== Mus musculus Rsrp1 – Arginine/serine-rich protein 1 ==

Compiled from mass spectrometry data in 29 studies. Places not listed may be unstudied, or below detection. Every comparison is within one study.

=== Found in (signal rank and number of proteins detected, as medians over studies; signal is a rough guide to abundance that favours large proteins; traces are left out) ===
MIN6 cells; rank 4200 of 8300 (1 study)
microglia; rank 4100 of 7200 (4 studies, 2300 to 6400)
embryonic stem cells; rank 4300 of 7200 (1 study)
retina; rank 4000 of 6100 (2 studies, 3000 to 5000)
heart; rank 4100 of 6000 (1 study)
IMG microglial cells; rank 5100 of 8100 (1 study)
spinal cord macrophages; rank 5400 of 8400 (1 study)
CD8+ T cells; rank 5300 of 7700 (1 study)
thymus; rank 5400 of 8000 (1 study)

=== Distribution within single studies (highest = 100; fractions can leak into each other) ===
microglia 100, BV-2 cells 8

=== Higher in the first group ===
primary CD4+ T cells from mice transduced with an empty vector; CD3/CD28 activation for 48 h vs non-stimulated, empty vector: 1.5-fold (n=4)
cultured dorsal root ganglion explants of adult wild-type mice; oxaliplatin (50 uM, 48 h) vs vehicle: 1.6-fold (n=4)
Lin-negative leukemia stem cells sorted from spleens of leukemic mice; Slc6a6 (TauT) knockout vs wild type: 1.9-fold (n=5)
liver of mice; CDAHFD vs regular chow: 1.6-fold (n=6)
mouse embryonic fibroblast (MEF) cells; osmotic stress (sucrose 450 mosm/L, 24 h) vs control medium, both mock transfected: 6.8-fold (n=5)
pancreas of mice; cerulein-induced acute pancreatitis vs sham: quantified only in AP (n=6)
sorted male germ cells from mouse testis; round spermatids vs late diplotene spermatocytes: quantified only in Round spermatids (n=3)
murine T cells; IRE1 knockout vs wild type: 1.6-fold (n=3)

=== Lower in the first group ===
in vitro activated cytotoxic T lymphocytes from mouse, maintained in IL-2; cycloheximide vs none, during 4.5 h anti-CD3 restimulation, wild type: quantified only in WT TCR 4.5 h (n=4)
in vitro activated cytotoxic T lymphocytes from mouse, maintained in IL-2; cycloheximide vs none, during 4.5 h anti-CD3 restimulation, Usp30 knockout: quantified only in KO TCR 4.5 h (n=4)
left atrium of male C57BL/6J mice; old (20 months) vs young (3 months): 1.9-fold (n=5)
quiescent primary lung fibroblasts from mice, grown to confluence in culture; 32 °C vs 37 °C, both in 350 mOsm/l medium: 7-fold (n=2)
cultured primary mouse mast cells; IL-4 and IL-33 vs untreated: 2-fold (n=4)
cultured primary mouse mast cells; IgE, IL-4 and IL-33 vs untreated: 2.1-fold (n=4)
allograft tumors of mouse melanoma cells grown in C57BL/6 mice; Ndufs4 knockout vs non-targeting control: 1.4-fold (n=4)
primary hepatocytes isolated from liver of adult male C57BL/6NTac mice and 2D-cultured vs liver of adult male C57BL/6NTac mice; 24 h 2D culture of primary hepatocytes vs whole liver: 1.9-fold (n=8)
retina of mice; Ddx41 KI/KI knock-in vs wild type: 1.7-fold (n=3)

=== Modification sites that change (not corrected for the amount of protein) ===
S17 phosphorylation (Q3UC65): ULK1/ULK2 double knockout mouse embryonic fibroblasts; HBSS starvation (1 h) vs fed DMEM, in ULK1-re-expressing cells: 1.7-fold lower (n=5)
S17 phosphorylation (Q3UC65): mouse embryonic stem cells grown in SILAC medium; etoposide (0.5 µM, 4 h) vs untreated: 1.8-fold higher (n=2)
S17 phosphorylation (Q3UC65): hippocampus of adult male C57BL/6N mice; pilocarpine-induced status epilepticus vs mock treatment, both 4 h after, diazepam given to both: 1.4-fold higher (n=4)
S17 phosphorylation (Q3UC65): hippocampus of adult male C57BL/6N mice; pilocarpine-induced status epilepticus vs mock treatment, both 24 h after, diazepam given to both: 1.5-fold higher (n=4)
Y115 and/or S120 phosphorylation (Q3UC65): quiescent primary lung fibroblasts from mice, grown to confluence in culture; 32 °C vs 37 °C, both in 350 mOsm/l medium: 4-fold lower (n=2)